Title: Parn (Poly(A)-specific ribonuclease PARN), Rattus norvegicus [A0A8J8Y7Y5]

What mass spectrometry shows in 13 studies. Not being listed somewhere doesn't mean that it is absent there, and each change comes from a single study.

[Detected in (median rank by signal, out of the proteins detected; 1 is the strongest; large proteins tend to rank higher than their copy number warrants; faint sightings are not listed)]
R28 cells | no. 1400 of 4200 (1 study)
heart primordium | no. 2600 of 7200 (1 study)
cardiomyocytes | no. 2400 of 5500 (1 study)
INS-1E cells | no. 3400 of 10000 (1 study)
primitive heart tube | no. 2900 of 7100 (1 study)
cultured neuronal cells | no. 2800 of 6300 (1 study)
neurointermediate lobe of pituitary | no. 3300 of 7300 (2 studies, 2800 to 3700)
bone marrow mesenchymal stromal cells | no. 3300 of 7300 (1 study)
PC12 cells | no. 2500 of 3900 (1 study)
thymus | no. 2500 of 3800 (1 study)
NR8383 cells | no. 3300 of 6000 (1 study)

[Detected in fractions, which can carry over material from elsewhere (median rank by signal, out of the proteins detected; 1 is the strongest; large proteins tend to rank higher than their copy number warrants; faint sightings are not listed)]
INS-1E cells, membranes | no. 2500 of 9300 (1 study)

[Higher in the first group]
3 days of differentiation vs undifferentiated myoblasts — membrane-enriched fraction of rat L6 myoblast cell line differentiated into myotubes — 1.6× (n=3)
7-day myotubes vs undifferentiated myoblasts — membrane-enriched fraction of rat L6 myoblast cell line differentiated into myotubes — 1.5× (n=3)

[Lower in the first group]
angiotumoroid (tumor cells plus microvascular fragments) vs microvascular fragment spheroid — angiotumoroids of primary rat breast tumor cells co-cultured with adipose-derived microvascular fragments in low-attachment culture vs spheroids of rat adipose-derived microvascular fragments grown in low-attachment culture — quantified only in MVF spheroid (n=4)

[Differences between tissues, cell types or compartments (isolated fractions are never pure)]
cytoplasm vs total lysate — Rattus norvegicus INS-1E cells — 1.7× lower (n=3)